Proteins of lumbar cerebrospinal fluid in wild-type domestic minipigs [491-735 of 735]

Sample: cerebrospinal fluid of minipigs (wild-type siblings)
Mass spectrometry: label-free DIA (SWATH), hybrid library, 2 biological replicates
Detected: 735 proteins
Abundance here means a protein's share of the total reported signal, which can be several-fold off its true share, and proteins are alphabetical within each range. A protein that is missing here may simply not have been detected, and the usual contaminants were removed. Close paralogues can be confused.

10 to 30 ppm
A0A287A608
A0A287A7V5
A0A287ADE7 – Ig-like domain-containing protein
A0A4X1W843 – LDL receptor related protein 1
ACE – Angiotensin-converting enzyme
ACTA1 – Actin, alpha skeletal muscle
ADGRB2 – Adhesion G protein-coupled receptor B2
ANGPTL7 – Angiopoietin like 7
ANPEP – Aminopeptidase N
ANXA5 – Annexin
APOM – Apolipoprotein M
BSG – Basigin
CARTPT – Cocaine- and amphetamine-regulated transcript protein
CDC25C – GDNF family receptor alpha-3
CFL1 – Cofilin-1
COL12A1 – Collagen alpha-1(XII) chain
CPN2 – Carboxypeptidase N subunit 2
CSPG4 – Chondroitin sulfate proteoglycan 4
CTSH – Pro-cathepsin H
CTSS – Cathepsin S
DDR – Tyrosine-protein kinase receptor
DLK2 – Protein delta homolog 2
FAT2 – Protocadherin Fat 2
FOLH1B – glutamate carboxypeptidase II
FSCN1 – Fascin
GALNT10 – Polypeptide N-acetylgalactosaminyltransferase
GALNT2 – Polypeptide N-acetylgalactosaminyltransferase
GDI2 – Rab GDP dissociation inhibitor
GGT5 – Glutathione hydrolase 5 proenzyme
GNS – N-acetylglucosamine-6-sulfatase
HSP90AB1 – Heat shock protein 90 alpha family class B member 1
HSPA1B – Heat shock 70 kDa protein 1B
HSPA6 – Heat shock 70 kDa protein 6
IFI30 – Gamma-interferon-inducible-lysosomal thiol reductase
KIAA0319 – KIAA0319
LINGO1 – Leucine rich repeat and Ig domain containing 1
LOC110261043 – Ig-like domain-containing protein
LOX – Lysyl oxidase homolog
LOXL1 – protein-lysine 6-oxidase
LRP11 – Low-density lipoprotein receptor-related protein 11
MAN2A2 – Alpha-mannosidase
PEBP4 – Phosphatidylethanolamine binding protein 4
PLA1A – Phospholipase A1 member A
PLBD2 – Phospholipase B-like
PLXDC1 – Plexin domain containing 1
PRELP – Prolargin
PRICKLE1 – Prickle planar cell polarity protein 1
PTPRN – Protein tyrosine phosphatase receptor type N
RARRES1 – Retinoic acid receptor responder 1
RELT – Tumor necrosis factor receptor superfamily member 19L
RNASE6 – Ribonuclease K3
ROBO1 – Roundabout guidance receptor 1
SLC39A10 – Solute carrier family 39 member 10
SLC3A2 – Solute carrier family 3 member 2
SLITRK1 – SLIT and NTRK like family member 1
tkt – Transketolase
TMEFF1 – Tomoregulin-1
TMSB4 – Thymosin beta-4
TNR – Tenascin-R
TPM1 – Tropomyosin 1
TUBA4A – Tubulin alpha chain
TYRO3 – Tyrosine-protein kinase receptor TYRO3
UCHL1 – Ubiquitin carboxyl-terminal hydrolase isozyme L1
VLDLR – Very low-density lipoprotein receptor
VWA1 – von Willebrand factor A domain-containing protein 1
VWF – von Willebrand factor
WFDC2 – WAP four-disulfide core domain protein 2
YWHAZ – Tyrosine 3-monooxygenase/tryptophan 5-monooxygenase activation protein zeta

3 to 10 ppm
A0A5G2QRB1 – Neurexin 3
A0A8W4FLY6
ABI3BP – ABI family member 3 binding protein
ADAM15 – ADAM metallopeptidase domain 15
ADAM9 – ADAM metallopeptidase domain 9
ADAMTS4 – A disintegrin and metalloproteinase with thrombospondin motifs 4
ALDH9A1 – 4-trimethylaminobutyraldehyde dehydrogenase
ANG – Angiogenin
APMAP – Adipocyte plasma membrane-associated protein
ARSA – Arylsulfatase A
ART3 – NAD(P)(+)--arginine ADP-ribosyltransferase
BPNT2 – Golgi-resident adenosine 3',5'-bisphosphate 3'-phosphatase
C1QTNF4 – Complement C1q tumor necrosis factor-related protein 4
CACHD1 – VWFA and cache domain-containing protein 1
CALB2 – Calretinin
CCDC126 – Coiled-coil domain containing 126
CCK – Cholecystokinin
CDH4 – Cadherin-4
CDH8 – Cadherin 8
CHI3L1 – Chitinase-3-like protein 1
CHRD – Chordin
CNDP2 – Cytosolic non-specific dipeptidase
CNTNAP4 – Contactin associated protein family member 4
COL15A1 – Collagen alpha-1(XV) chain
COMP – Cartilage oligomeric matrix protein
CRABP1 – Cellular retinoic acid-binding protein 1
CREG1 – Cellular repressor of E1A stimulateds 1
CRYM – Ketimine reductase mu-crystallin
CTSC – Dipeptidyl peptidase 1
CXCL12 – Stromal cell-derived factor 1
CYCS – Cytochrome c
DCC – DCC netrin 1 receptor
DMKN – Dermokine
EDN3 – Endothelin-3
EFNA3 – Ephrin-A3
EFNB2 – Ephrin-B2
ENDOD1 – Endonuclease domain containing 1
F13B – Coagulation factor XIII B chain
F8 – Coagulation factor VIII
FAM20C – Extracellular serine/threonine protein kinase FAM20C isoform X1
FCGR3A – Low affinity immunoglobulin gamma Fc region receptor III-A
FCGRT – IgG receptor FcRn large subunit p51
FGFR3 – Fibroblast growth factor receptor
FGL1 – Fibrinogen-like protein 1
FSTL3 – Follistatin-related protein 3
GAP43 – Neuromodulin
GDA – Guanine deaminase
GPX1 – Glutathione peroxidase 1
HEG1 – Heart development protein with EGF like domains 1
HEXA – Beta-hexosaminidase
HSP90B1 – Endoplasmin
HSPA13 – Heat shock 70 kDa protein 13
IGDCC4 – Immunoglobulin superfamily DCC subclass member 4
IGF1 – Insulin-like growth factor 1
IGFBPL1 – Insulin-like growth factor-binding protein-like 1
IGSF21 – Immunoglobulin superfamily member 21
IL6ST – Interleukin-6 receptor subunit beta
ISLR2 – Immunoglobulin superfamily containing leucine-rich repeat protein 2
KAZALD1 – Kazal type serine peptidase inhibitor domain 1
LAMA4 – Laminin subunit alpha-4
LAMB2 – Laminin subunit beta-2
LAMP1 – Lysosome-associated membrane glycoprotein 1
LCP1 – Lymphocyte cytosolic protein 1
LOC100516039 – C-C motif chemokine
LOC100517145 – Complement C3
LOC100525572 – Ig-like domain-containing protein
LOC102166306 – Alpha-fetoprotein isoform 1
LRP8 – Low-density lipoprotein receptor-related protein 8
LUZP2 – Leucine zipper protein 2
MAN1A1 – Mannosyl-oligosaccharide 1,2-alpha-mannosidase IA
MAN1C1 – alpha-1,2-Mannosidase
MAN2A1 – Alpha-mannosidase
MARCKS – Myristoylated alanine-rich C-kinase substrate
METRNL – Meteorin-like protein
MGAM – Maltase-glucoamylase
MIA3 – Transport and Golgi organization protein 1 homolog
NECTIN1 – Nectin-1
NME2 – Nucleoside diphosphate kinase B
NOTCH3 – Neurogenic locus notch homolog protein 3
NRN1L – Neuritin 1 like
NTNG1 – Netrin-G1
OXT – Oxytocin-neurophysin 1
P12067 – Lysozyme C-1
P16225 – Sodium/potassium ATPase inhibitor SPAI-2
P51524 – Prophenin and tritrpticin precursor
PCDH17 – Protocadherin-17
PCDHAC2 – Protocadherin alpha subfamily C, 2
PGAM1 – Phosphoglycerate mutase
PGLYRP1 – Peptidoglycan-recognition protein
PLA2G7 – Platelet-activating factor acetylhydrolase
PLOD1 – Procollagen-lysine,2-oxoglutarate 5-dioxygenase 1
PLXDC2 – Plexin domain containing 2
PPT1 – Palmitoyl-protein thioesterase 1
PRDX1 – thioredoxin-dependent peroxiredoxin
PVALB – Parvalbumin
SELL – L-selectin
SEMA6D – Semaphorin-6D
SH3BGRL3 – SH3 domain-binding glutamic acid-rich-like protein
SMPD1 – Sphingomyelin phosphodiesterase
SNCG – Gamma-synuclein
SORCS2 – VPS10 domain-containing receptor SorCS2
SORCS3 – VPS10 domain-containing receptor SorCS3
SORT1 – Sortilin
SPRING1 – SREBP regulating gene protein
SQSTM1 – Sequestosome-1
SRPX – Sushi repeat containing protein X-linked
SSC5D – Soluble scavenger receptor cysteine-rich domain-containing protein SSC5D
STMN1 – Stathmin
SUSD5 – Sushi domain containing 5
TGFB2 – Transforming growth factor beta-2 proprotein
TMEM132D – Transmembrane protein 132D
TNFRSF21 – Tumor necrosis factor receptor superfamily member 21
TNXB – Tenascin XB
TPP1 – Tripeptidyl-peptidase 1
TRH – Pro-thyrotropin-releasing hormone
TUBB – Tubulin beta chain
UBC/UBA52 – Polyubiquitin-C
UCMA – Unique cartilage matrix-associated protein
UGP2 – UTP--glucose-1-phosphate uridylyltransferase
VCL – Vinculin
YWHAG – Tyrosine 3-monooxygenase/tryptophan 5-monooxygenase activation protein gamma

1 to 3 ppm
A0A286ZXF4 – WAP domain-containing protein
A0A287AFM5
A0A8W4FEK6 – Ig-like domain-containing protein
ADAMTSL2 – ADAMTS like 2
ADGRB3 – Adhesion G protein-coupled receptor B3
AKR1A1 – Aldo-keto reductase family 1 member A1
ANGPTL1 – Angiopoietin like 1
ANXA2 – Annexin A2
AP2B1 – AP complex subunit beta
ATP1A2 – Sodium/potassium-transporting ATPase subunit alpha-2
ATP5F1A – ATP synthase F(1) complex subunit alpha, mitochondrial
BCAM – Basal cell adhesion molecule
BGN – Biglycan
CAMK2A – calcium/calmodulin-dependent protein kinase
CBLN4 – Cerebellin 4
CILP – Cartilage intermediate layer protein 1
CKAP4 – Cytoskeleton associated protein 4
COL5A1 – Collagen type V alpha 1 chain
CPM – Carboxypeptidase M
CTSZ – Cathepsin Z
DNASE2 – Deoxyribonuclease-2-alpha
ENPP6 – Glycerophosphocholine cholinephosphodiesterase ENPP6
GALNS – N-acetylgalactosamine-6-sulfatase
GMFB – Glia maturation factor
GRB2 – Growth factor receptor-bound protein 2
GRN – Progranulin
HAPLN3 – Hyaluronan and proteoglycan link protein 3
HS6ST3 – Heparan-sulfate 6-O-sulfotransferase
HSP90AA1 – Heat shock protein HSP 90-alpha
HSPB1 – Heat shock protein beta-1
IMPA1 – Inositol monophosphatase 1
KNDC1 – Kinase non-catalytic C-lobe domain containing 1
LAMA5 – Laminin subunit alpha-5
LAP3 – Cytosol aminopeptidase
MFAP4 – Microfibril-associated glycoprotein 4
MYH9 – Myosin-9
MYL1 – Myosin light chain 1/3, skeletal muscle isoform
NOTCH2 – Neurogenic locus notch homolog protein 2
PCSK6 – Proprotein convertase subtilisin/kexin type 6
PLOD3 – procollagen-lysine 5-dioxygenase
PPIB – Peptidyl-prolyl cis-trans isomerase
ROBO2 – Roundabout guidance receptor 2
SERPINB1 – Leukocyte elastase inhibitor
SRGN – Serglycin
UNC5C – Netrin receptor UNC5

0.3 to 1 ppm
A0A8W4FFD2 – Lipid-binding serum glycoprotein C-terminal domain-containing protein
CRHBP – Corticotropin-releasing factor-binding protein
FHL1 – Four and a half LIM domains protein 1
GLG1 – Golgi apparatus protein 1
LTBP1 – Latent-transforming growth factor beta-binding protein 1
MAN1B1 – alpha-1,2-Mannosidase
MMP19 – Matrix metalloproteinase-19
NQO2 – Ribosyldihydronicotinamide dehydrogenase [quinone]
SUDS3 – SDS3 homolog, SIN3A corepressor complex component
TPM4 – Tropomyosin alpha-4 chain

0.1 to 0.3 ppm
FASN – Fatty acid synthase